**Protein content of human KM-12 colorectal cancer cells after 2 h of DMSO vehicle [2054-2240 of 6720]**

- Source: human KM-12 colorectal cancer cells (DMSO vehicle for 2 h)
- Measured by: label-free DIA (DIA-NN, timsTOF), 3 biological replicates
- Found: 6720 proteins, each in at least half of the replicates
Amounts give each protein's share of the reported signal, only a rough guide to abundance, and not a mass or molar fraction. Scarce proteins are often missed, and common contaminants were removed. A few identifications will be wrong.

{"gene name": "GBF1", "description": "Golgi-specific brefeldin A-resistance guanine nucleotide exchange factor 1", "share (ppm)": 77}
{"gene name": "RABL6", "description": "Rab-like protein 6", "share (ppm)": 76}
{"gene name": "GTSE1", "description": "G2 and S phase-expressed protein 1", "share (ppm)": 76}
{"gene name": "RBM5", "description": "RNA-binding protein 5", "share (ppm)": 76}
{"gene name": "NRF1", "description": "Nuclear respiratory factor 1", "share (ppm)": 76}
{"gene name": "SNX9", "description": "Sorting nexin-9", "share (ppm)": 76}
{"gene name": "CHD1", "description": "Chromodomain-helicase-DNA-binding protein 1", "share (ppm)": 76}
{"gene name": "GATD1", "description": "Glutamine amidotransferase-like class 1 domain-containing protein 1", "share (ppm)": 76}
{"gene name": "BUD13", "description": "BUD13 homolog", "share (ppm)": 76}
{"gene name": "DIP2B", "description": "Disco-interacting protein 2 homolog B", "share (ppm)": 76}
{"gene name": "HIRIP3", "description": "HIRA-interacting protein 3", "share (ppm)": 76}
{"gene name": "SP100", "description": "Nuclear autoantigen Sp-100", "share (ppm)": 76}
{"gene name": "CCNK", "description": "Cyclin-K", "share (ppm)": 76}
{"gene name": "SURF2", "description": "Surfeit locus protein 2", "share (ppm)": 76}
{"gene name": "SNX5", "description": "Sorting nexin-5", "share (ppm)": 76}
{"gene name": "MRM1", "description": "rRNA methyltransferase 1, mitochondrial", "share (ppm)": 76}
{"gene name": "ENDOD1", "description": "Endonuclease domain-containing 1 protein", "share (ppm)": 76}
{"gene name": "TACC2", "description": "Transforming acidic coiled-coil-containing protein 2", "share (ppm)": 76}
{"gene name": "CAPZA2", "description": "F-actin-capping protein subunit alpha-2", "share (ppm)": 75}
{"gene name": "UPF3B", "description": "Regulator of nonsense transcripts 3B", "share (ppm)": 75}
{"gene name": "TNPO3", "description": "Transportin-3", "share (ppm)": 75}
{"gene name": "SNTB2", "description": "Beta-2-syntrophin", "share (ppm)": 75}
{"gene name": "COA3", "description": "Cytochrome c oxidase assembly factor 3 homolog, mitochondrial", "share (ppm)": 75}
{"gene name": "FANCI", "description": "Fanconi anemia group I protein", "share (ppm)": 75}
{"gene name": "ROCK2", "description": "Rho-associated protein kinase 2", "share (ppm)": 75}
{"gene name": "CLTA", "description": "Clathrin light chain A", "share (ppm)": 75}
{"gene name": "SRFBP1", "description": "Serum response factor-binding protein 1", "share (ppm)": 75}
{"gene name": "MRPS35", "description": "Small ribosomal subunit protein mS35", "share (ppm)": 75}
{"gene name": "ARHGAP26", "description": "Rho GTPase-activating protein 26", "share (ppm)": 75}
{"gene name": "YY1", "description": "Transcriptional repressor protein YY1", "share (ppm)": 75}
{"gene name": "DCXR", "description": "L-xylulose reductase", "share (ppm)": 75}
{"gene name": "ARHGEF16", "description": "Rho guanine nucleotide exchange factor 16", "share (ppm)": 75}
{"gene name": "DHX29", "description": "ATP-dependent RNA helicase DHX29", "share (ppm)": 75}
{"gene name": "LYPLA1", "description": "Acyl-protein thioesterase 1", "share (ppm)": 75}
{"gene name": "SUGP2", "description": "SURP and G-patch domain-containing protein 2", "share (ppm)": 75}
{"gene name": "DYNC1I2", "description": "Cytoplasmic dynein 1 intermediate chain 2", "share (ppm)": 75}
{"gene name": "EHD1", "description": "EH domain-containing protein 1", "share (ppm)": 74}
{"gene name": "GPA33", "description": "Cell surface A33 antigen", "share (ppm)": 74}
{"gene name": "SLX9", "description": "Ribosome biogenesis protein SLX9 homolog", "share (ppm)": 74}
{"gene name": "CCDC12", "description": "Coiled-coil domain-containing protein 12", "share (ppm)": 74}
{"gene name": "ZNF598", "description": "E3 ubiquitin-protein ligase ZNF598", "share (ppm)": 74}
{"gene name": "ATG3", "description": "Ubiquitin-like-conjugating enzyme ATG3", "share (ppm)": 74}
{"gene name": "UFC1", "description": "Ubiquitin-fold modifier-conjugating enzyme 1", "share (ppm)": 74}
{"gene name": "TIMM22", "description": "Mitochondrial import inner membrane translocase subunit Tim22", "share (ppm)": 74}
{"gene name": "ELL", "description": "RNA polymerase II elongation factor ELL", "share (ppm)": 74}
{"gene name": "SNRPB2", "description": "U2 small nuclear ribonucleoprotein B''", "share (ppm)": 74}
{"gene name": "ADK", "description": "Adenosine kinase", "share (ppm)": 74}
{"gene name": "KRI1", "description": "Protein KRI1 homolog", "share (ppm)": 74}
{"gene name": "SDF2L1", "description": "Stromal cell-derived factor 2-like protein 1", "share (ppm)": 74}
{"gene name": "BLVRA", "description": "Biliverdin reductase A", "share (ppm)": 74}
{"gene name": "RO60", "description": "RNA-binding protein RO60", "share (ppm)": 74}
{"gene name": "NUP62", "description": "Nuclear pore glycoprotein p62", "share (ppm)": 74}
{"gene name": "UGP2", "description": "UTP--glucose-1-phosphate uridylyltransferase", "share (ppm)": 74}
{"gene name": "PEX11B", "description": "Peroxisomal membrane protein 11B", "share (ppm)": 74}
{"gene name": "CLPP", "description": "ATP-dependent Clp protease proteolytic subunit, mitochondrial", "share (ppm)": 74}
{"gene name": "RRM1", "description": "Ribonucleoside-diphosphate reductase large subunit", "share (ppm)": 74}
{"gene name": "LEO1", "description": "RNA polymerase-associated protein LEO1", "share (ppm)": 74}
{"gene name": "NUP35", "description": "Nucleoporin NUP35", "share (ppm)": 74}
{"gene name": "C9orf78", "description": "Splicing factor C9orf78", "share (ppm)": 74}
{"gene name": "TANC1", "description": "Protein TANC1", "share (ppm)": 74}
{"gene name": "EXOC1", "description": "Exocyst complex component 1", "share (ppm)": 74}
{"gene name": "GNAQ", "description": "Guanine nucleotide-binding protein G(q) subunit alpha", "share (ppm)": 73}
{"gene name": "ALDOC", "description": "Fructose-bisphosphate aldolase C", "share (ppm)": 73}
{"gene name": "TXNRD1", "description": "Thioredoxin reductase 1, cytoplasmic", "share (ppm)": 73}
{"gene name": "MPG", "description": "DNA-3-methyladenine glycosylase", "share (ppm)": 73}
{"gene name": "LSM1", "description": "U6 snRNA-associated Sm-like protein LSm1", "share (ppm)": 73}
{"gene name": "RRM2", "description": "Ribonucleoside-diphosphate reductase subunit M2", "share (ppm)": 73}
{"gene name": "SETD3", "description": "Actin-histidine N-methyltransferase", "share (ppm)": 73}
{"gene name": "ARHGEF1", "description": "Rho guanine nucleotide exchange factor 1", "share (ppm)": 73}
{"gene name": "FSAF1", "description": "40S small subunit processome assembly factor 1", "share (ppm)": 73}
{"gene name": "FYTTD1", "description": "UAP56-interacting factor", "share (ppm)": 73}
{"gene name": "CHCHD2", "description": "Coiled-coil-helix-coiled-coil-helix domain-containing protein 2", "share (ppm)": 73}
{"gene name": "VRK3", "description": "Serine/threonine-protein kinase VRK3", "share (ppm)": 73}
{"gene name": "FKBP2", "description": "Peptidyl-prolyl cis-trans isomerase FKBP2", "share (ppm)": 73}
{"gene name": "CUSTOS", "description": "Protein CUSTOS", "share (ppm)": 73}
{"gene name": "AK4", "description": "Adenylate kinase 4, mitochondrial", "share (ppm)": 73}
{"gene name": "SNIP1", "description": "Smad nuclear-interacting protein 1", "share (ppm)": 73}
{"gene name": "TUBGCP3", "description": "Gamma-tubulin complex component 3", "share (ppm)": 73}
{"gene name": "SPR", "description": "Sepiapterin reductase", "share (ppm)": 73}
{"gene name": "HAX1", "description": "HCLS1-associated protein X-1", "share (ppm)": 73}
{"gene name": "RAB18", "description": "Ras-related protein Rab-18", "share (ppm)": 73}
{"gene name": "MRPL10", "description": "Large ribosomal subunit protein uL10m", "share (ppm)": 73}
{"gene name": "ABT1", "description": "Activator of basal transcription 1", "share (ppm)": 73}
{"gene name": "CGGBP1", "description": "CGG triplet repeat-binding protein 1", "share (ppm)": 73}
{"gene name": "DDX10", "description": "Probable ATP-dependent RNA helicase DDX10", "share (ppm)": 73}
{"gene name": "MRPL43", "description": "Large ribosomal subunit protein mL43", "share (ppm)": 73}
{"gene name": "C1GALT1", "description": "Glycoprotein-N-acetylgalactosamine 3-beta-galactosyltransferase 1", "share (ppm)": 72}
{"gene name": "CNOT3", "description": "CCR4-NOT transcription complex subunit 3", "share (ppm)": 72}
{"gene name": "CASK", "description": "Peripheral plasma membrane protein CASK", "share (ppm)": 72}
{"gene name": "EHD4", "description": "EH domain-containing protein 4", "share (ppm)": 72}
{"gene name": "COX20", "description": "Cytochrome c oxidase assembly protein COX20, mitochondrial", "share (ppm)": 72}
{"gene name": "TRIM56", "description": "E3 ubiquitin-protein ligase TRIM56", "share (ppm)": 72}
{"gene name": "GADD45GIP1", "description": "Large ribosomal subunit protein mL64", "share (ppm)": 72}
{"gene name": "PPP2R5D", "description": "Serine/threonine-protein phosphatase 2A 56 kDa regulatory subunit delta isoform", "share (ppm)": 72}
{"gene name": "UTP3", "description": "Something about silencing protein 10", "share (ppm)": 72}
{"gene name": "UNC93B1", "description": "Protein unc-93 homolog B1", "share (ppm)": 72}
{"gene name": "POLR2L", "description": "DNA-directed RNA polymerases I, II, and III subunit RPABC5", "share (ppm)": 72}
{"gene name": "CDV3", "description": "Protein CDV3 homolog", "share (ppm)": 72}
{"gene name": "GMDS", "description": "GDP-mannose 4,6 dehydratase", "share (ppm)": 72}
{"gene name": "HSPBP1", "description": "Hsp70-binding protein 1", "share (ppm)": 72}
{"gene name": "POLR2C", "description": "DNA-directed RNA polymerase II subunit RPB3", "share (ppm)": 72}
{"gene name": "GTF2B", "description": "Transcription initiation factor IIB", "share (ppm)": 72}
{"gene name": "EDF1", "description": "Endothelial differentiation-related factor 1", "share (ppm)": 72}
{"gene name": "SEC61B", "description": "Protein transport protein Sec61 subunit beta", "share (ppm)": 72}
{"gene name": "PSMB6", "description": "Proteasome subunit beta type-6", "share (ppm)": 71}
{"gene name": "NCAPG2", "description": "Condensin-2 complex subunit G2", "share (ppm)": 71}
{"gene name": "SMIM20", "description": "Small integral membrane protein 20", "share (ppm)": 71}
{"gene name": "PLPBP", "description": "Pyridoxal phosphate homeostasis protein", "share (ppm)": 71}
{"gene name": "FAM83D", "description": "Protein FAM83D", "share (ppm)": 71}
{"gene name": "RETSAT", "description": "All-trans-retinol 13,14-reductase", "share (ppm)": 71}
{"gene name": "APP", "description": "Amyloid-beta precursor protein", "share (ppm)": 71}
{"gene name": "AP1M1", "description": "AP-1 complex subunit mu-1", "share (ppm)": 71}
{"gene name": "CDC42EP4", "description": "Cdc42 effector protein 4", "share (ppm)": 71}
{"gene name": "PIN1", "description": "Peptidyl-prolyl cis-trans isomerase NIMA-interacting 1", "share (ppm)": 71}
{"gene name": "ZNF524", "description": "Zinc finger protein 524", "share (ppm)": 71}
{"gene name": "PRPSAP1", "description": "Phosphoribosyl pyrophosphate synthase-associated protein 1", "share (ppm)": 71}
{"gene name": "PPID", "description": "Peptidyl-prolyl cis-trans isomerase D", "share (ppm)": 71}
{"gene name": "DST", "description": "Dystonin", "share (ppm)": 71}
{"gene name": "PPP1R7", "description": "Protein phosphatase 1 regulatory subunit 7", "share (ppm)": 71}
{"gene name": "EXOSC1", "description": "Exosome complex component CSL4", "share (ppm)": 71}
{"gene name": "MRPS21", "description": "Small ribosomal subunit protein bS21m", "share (ppm)": 71}
{"gene name": "OSBPL10", "description": "Oxysterol-binding protein-related protein 10", "share (ppm)": 71}
{"gene name": "HSPA4L", "description": "Heat shock 70 kDa protein 4L", "share (ppm)": 71}
{"gene name": "COX15", "description": "Heme A synthase COX15", "share (ppm)": 71}
{"gene name": "TOX4", "description": "TOX high mobility group box family member 4", "share (ppm)": 71}
{"gene name": "DCAF7", "description": "DDB1- and CUL4-associated factor 7", "share (ppm)": 71}
{"gene name": "PHIP", "description": "PH-interacting protein", "share (ppm)": 71}
{"gene name": "C1orf52", "description": "UPF0690 protein C1orf52", "share (ppm)": 71}
{"gene name": "RRP8", "description": "Ribosomal RNA-processing protein 8", "share (ppm)": 71}
{"gene name": "AFF4", "description": "AF4/FMR2 family member 4", "share (ppm)": 71}
{"gene name": "UQCC1", "description": "Ubiquinol-cytochrome c reductase complex assembly factor 1", "share (ppm)": 71}
{"gene name": "TXNIP", "description": "Thioredoxin-interacting protein", "share (ppm)": 70}
{"gene name": "NAA30", "description": "N-alpha-acetyltransferase 30", "share (ppm)": 70}
{"gene name": "GPS1", "description": "COP9 signalosome complex subunit 1", "share (ppm)": 70}
{"gene name": "GSN", "description": "Gelsolin", "share (ppm)": 70}
{"gene name": "CEACAM5", "description": "Cell adhesion molecule CEACAM5", "share (ppm)": 70}
{"gene name": "NDUFB1", "description": "NADH dehydrogenase [ubiquinone] 1 beta subcomplex subunit 1", "share (ppm)": 70}
{"gene name": "CSTF1", "description": "Cleavage stimulation factor subunit 1", "share (ppm)": 70}
{"gene name": "CDC42BPB", "description": "Serine/threonine-protein kinase MRCK beta", "share (ppm)": 70}
{"gene name": "PITPNB", "description": "Phosphatidylinositol transfer protein beta isoform", "share (ppm)": 70}
{"gene name": "NAA20", "description": "N-alpha-acetyltransferase 20", "share (ppm)": 70}
{"gene name": "PDK3", "description": "[Pyruvate dehydrogenase (acetyl-transferring)] kinase isozyme 3, mitochondrial", "share (ppm)": 70}
{"gene name": "ARHGAP4", "description": "Rho GTPase-activating protein 4", "share (ppm)": 70}
{"gene name": "FXR2", "description": "RNA-binding protein FXR2", "share (ppm)": 70}
{"gene name": "INTS6", "description": "Integrator complex subunit 6", "share (ppm)": 70}
{"gene name": "SEPTIN8", "description": "Septin-8", "share (ppm)": 70}
{"gene name": "MUS81", "description": "Structure-specific endonuclease subunit MUS81", "share (ppm)": 70}
{"gene name": "NOL9", "description": "Polynucleotide 5'-hydroxyl-kinase NOL9", "share (ppm)": 70}
{"gene name": "HS2ST1", "description": "Heparan sulfate 2-O-sulfotransferase 1", "share (ppm)": 70}
{"gene name": "COPS2", "description": "COP9 signalosome complex subunit 2", "share (ppm)": 70}
{"gene name": "GOPC", "description": "Golgi-associated PDZ and coiled-coil motif-containing protein", "share (ppm)": 70}
{"gene name": "MINPP1", "description": "Multiple inositol polyphosphate phosphatase 1", "share (ppm)": 70}
{"gene name": "NCAPD2", "description": "Condensin complex subunit 1", "share (ppm)": 70}
{"gene name": "HAUS6", "description": "HAUS augmin-like complex subunit 6", "share (ppm)": 69}
{"gene name": "MAP1S", "description": "Microtubule-associated protein 1S", "share (ppm)": 69}
{"gene name": "GNPDA1", "description": "Glucosamine-6-phosphate deaminase 1", "share (ppm)": 69}
{"gene name": "SRPK2", "description": "SRSF protein kinase 2", "share (ppm)": 69}
{"gene name": "TRIOBP", "description": "TRIO and F-actin-binding protein", "share (ppm)": 69}
{"gene name": "MRPL14", "description": "Large ribosomal subunit protein uL14m", "share (ppm)": 69}
{"gene name": "GRK2", "description": "Beta-adrenergic receptor kinase 1", "share (ppm)": 69}
{"gene name": "EBP", "description": "3-beta-hydroxysteroid-Delta(8),Delta(7)-isomerase", "share (ppm)": 69}
{"gene name": "IDE", "description": "Insulin-degrading enzyme", "share (ppm)": 69}
{"gene name": "AKR7A2", "description": "Aflatoxin B1 aldehyde reductase member 2", "share (ppm)": 69}
{"gene name": "PPP1R12A", "description": "Protein phosphatase 1 regulatory subunit 12A", "share (ppm)": 69}
{"gene name": "LARP7", "description": "La-related protein 7", "share (ppm)": 69}
{"gene name": "MIA2", "description": "Melanoma inhibitory activity protein 2", "share (ppm)": 69}
{"gene name": "GMPR2", "description": "GMP reductase 2", "share (ppm)": 69}
{"gene name": "LRRFIP1", "description": "Leucine-rich repeat flightless-interacting protein 1", "share (ppm)": 69}
{"gene name": "SRBD1", "description": "S1 RNA-binding domain-containing protein 1", "share (ppm)": 69}
{"gene name": "ATP2B2", "description": "Plasma membrane calcium-transporting ATPase 2", "share (ppm)": 69}
{"gene name": "ABCC1", "description": "Multidrug resistance-associated protein 1", "share (ppm)": 69}
{"gene name": "PIGO", "description": "GPI ethanolamine phosphate transferase 3, catalytic subunit", "share (ppm)": 69}
{"gene name": "PPP1CC", "description": "Serine/threonine-protein phosphatase PP1-gamma catalytic subunit", "share (ppm)": 69}
{"gene name": "MED1", "description": "Mediator of RNA polymerase II transcription subunit 1", "share (ppm)": 69}
{"gene name": "NSUN5", "description": "28S rRNA (cytosine-C(5))-methyltransferase", "share (ppm)": 69}
{"gene name": "BNIP1", "description": "Vesicle transport protein SEC20", "share (ppm)": 69}
{"gene name": "SLC25A17", "description": "Peroxisomal membrane protein PMP34", "share (ppm)": 69}
{"gene name": "AURKA", "description": "Aurora kinase A", "share (ppm)": 69}
{"gene name": "RTN3", "description": "Reticulon-3", "share (ppm)": 69}
{"gene name": "DDRGK1", "description": "DDRGK domain-containing protein 1", "share (ppm)": 69}
{"gene name": "MZT2A", "description": "Mitotic-spindle organizing protein 2A", "share (ppm)": 68}
{"gene name": "DDX20", "description": "Probable ATP-dependent RNA helicase DDX20", "share (ppm)": 68}
{"gene name": "B4GALT7", "description": "Beta-1,4-galactosyltransferase 7", "share (ppm)": 68}
{"gene name": "MBD3", "description": "Methyl-CpG-binding domain protein 3", "share (ppm)": 68}
{"gene name": "MED17", "description": "Mediator of RNA polymerase II transcription subunit 17", "share (ppm)": 68}
{"gene name": "EXOC2", "description": "Exocyst complex component 2", "share (ppm)": 68}
{"gene name": "DLG1", "description": "Disks large homolog 1", "share (ppm)": 68}